## Chlorocebus sabaeus CLK4 CDC like kinase 4 [A0A0D9R8C1]

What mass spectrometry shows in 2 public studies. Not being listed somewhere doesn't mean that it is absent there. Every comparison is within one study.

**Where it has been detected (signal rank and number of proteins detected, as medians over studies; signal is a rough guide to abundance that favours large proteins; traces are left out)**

• Vero E6 cells  no. 3800 of 6100 (1 study)
• COS-7 cells  no. 5100 of 7900 (1 study)

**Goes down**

• Vero E6 African green monkey kidney cells; SARS-CoV-2 infection (24 h) vs mock: 1.4x (n=3)